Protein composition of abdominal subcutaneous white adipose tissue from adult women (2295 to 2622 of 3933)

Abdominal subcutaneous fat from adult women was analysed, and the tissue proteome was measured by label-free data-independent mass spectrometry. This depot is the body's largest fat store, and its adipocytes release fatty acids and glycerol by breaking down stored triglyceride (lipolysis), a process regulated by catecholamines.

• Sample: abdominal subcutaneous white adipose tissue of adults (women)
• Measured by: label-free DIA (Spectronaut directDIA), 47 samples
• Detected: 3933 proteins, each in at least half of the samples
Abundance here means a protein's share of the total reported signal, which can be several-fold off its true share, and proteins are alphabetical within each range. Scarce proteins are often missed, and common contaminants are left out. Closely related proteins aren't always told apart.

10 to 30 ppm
• ABCC1
• ACAD11
• ACAD9
• ACAP2
• ACIN1
• ADAR
• ADD3
• ADGRL4
• ADIPOQ
• ADPGK
• ADSS1
• AFG3L2
• AGPAT3
• AGRN
• ALDH18A1
• ALG13
• AMFR
• ANAPC2
• ANGPTL4
• ANKFY1
• ANP32A
• ANPEP
• AP2A1
• AP3D1
• APOOL
• APPL2
• ARHGEF10
• ARL8B
• ASAP1
• ATG9A
• ATP2A2
• ATP5IF1
• ATP6V1C1
• AZU1
• B3GLCT
• BCLAF1
• BPNT1
• BZW1
• C1S
• C8B
• CAMK2G
• CCDC47
• CCDC50
• CCDC69
• CD163
• CEMIP2
• CFD
• CLASP1
• CLINT1
• CLUH
• COPS5
• COQ3
• COQ6
• COQ7
• CPSF6
• CRIP1
• CRTAC1
• CRYZL1
• CUL4B
• CYP51A1
• DAPK2
• DCAF7
• DCTN3
• DDX46
• DFFA
• DHRS3
• DMAC2L
• DNAJB4
• DNAJC13
• DNAJC7
• DOCK11
• DSP
• DYM
• EBF3
• ECE1
• EDC3
• EGFR
• EHBP1
• EIF2B1
• EIF3K
• EIF4A2
• EIF5
• EIF5B
• ENPEP
• ERAP2
• ERLIN1
• ETHE1
• EXOC6B
• FAT1
• FBLN7
• FCSK
• FDX2
• FHOD1
• FMNL2
• FYN
• GALNT2
• GATD3
• GCN1
• GDE1
• GEMIN5
• GGA1
• GHITM
• GIPC3
• GLS
• GMDS
• GMPS
• GNAQ
• GNG12
• GOLGA3
• GOPC
• GPNMB
• GSTZ1
• GUCY1A2
• H1-0
• HARS2
• HCFC1
• HERC4
• HGS
• HIP1R
• HLA-DRA
• HMOX1
• HNRNPLL
• HNRNPUL1
• HSD17B12
• IBA57
• IFI16
• IFI35
• IGFBP3
• IGHV3-72
• IKBKB
• IMPACT
• INPP5A
• INSR
• IPO4
• IRS2
• ISLR
• ITCH
• ITGAM
• KANK3
• KDM1A
• KIAA0408
• KLC1
• KLC4
• KNG1
• KYAT3
• L2HGDH
• LAMA3
• LAMP2
• LCLAT1
• LILRB5
• LMAN2L
• LRCH3
• LSP1
• MAGED2
• MAGT1
• MAPKAPK2
• MAPRE3
• METAP2
• METTL26
• MFGE8
• MGMT
• MIA2
• MIA3
• MICAL1
• MIOS
• MOSPD2
• MPRIP
• MVD
• MXRA8
• MYD88
• MYLK
• N4BP1
• NAALAD2
• NARS2
• NCKAP1L
• NCKIPSD
• NDUFA6
• NDUFAF5
• NDUFS4
• NDUFS6
• NFKB1
• NPM1
• NRP2
• NUDT6
• NUP160
• OAS2
• OGT
• OLFML1
• OSBPL1A
• OSBPL8
• OXR1
• P4HA1
• PAAF1
• PACS2
• PAPPA2
• PARP1
• PCBD2
• PCNA
• PCOLCE
• PDE12
• PDE2A
• PDE3B
• PDHX
• PGM2
• PHIP
• PHKA2
• PHKG2
• PHLDB1
• PI4KA
• PIK3R1
• PIR
• PKLR
• PKN1
• PLCG1
• PLIN5
• PLXNB1
• PLXND1
• PMM2
• POLR2L
• POM121C
• PPBP
• PPCS
• PPP2R5E
• PPP6C
• PSPC1
• PTGR2
• PTPN12
• PTPRS
• RAB33B
• RAB3GAP2
• RALGAPB
• RARS2
• REFSEQ:XP_001252647
• RENBP
• REXO2
• ROCK2
• RPRD1B
• RPS2
• RPS6KA3
• RPS6KB1
• RTCA
• RTN4IP1
• SCAMP3
• SCO2
• SCPEP1
• SCRN3
• SCYL1
• SDF2L1
• SEC24B
• SEC24C
• SEC61A1
• SERPIND1
• SESTD1
• SF3A1
• SF3B1
• SF3B4
• SH3D19
• SH3GL1
• SIRT3
• SKIC3
• SLC12A4
• SLC25A16
• SLC44A1
• SLTM
• SMIM1
• SMPD4
• SNRPD1
• SNTB1
• SNW1
• SNX21
• SNX4
• SNX6
• SOS1
• SP100
• SPG7
• SRGAP2
• SRP68
• SRRT
• SRSF5
• STAT1
• STOML2
• STX8
• SURF1
• SYNPO
• SYVN1
• TAP1
• TBCB
• TFRC
• TGFBR2
• THRAP3
• TIAL1
• TIMM10
• TMBIM6
• TMED1
• TMEM143
• TMEM245
• TNPO3
• TOGARAM1
• TOR1AIP2
• TOR1B
• TPR
• TRAPPC11
• TRAPPC2/TRAPPC2B
• TRIM26
• TRIM32
• TRMT10C
• TWF1
• TXLNA
• TXNDC12
• TXNRD2
• UAP1L1
• UBA6
• UBA7
• UBE2H
• UBE2Z
• UCHL5
• UEVLD
• USP24
• USP47
• USP5
• VKORC1L1
• VLDLR
• VPS39
• VWA5A
• VWA8
• WDR11
• WDR5
• YWHAH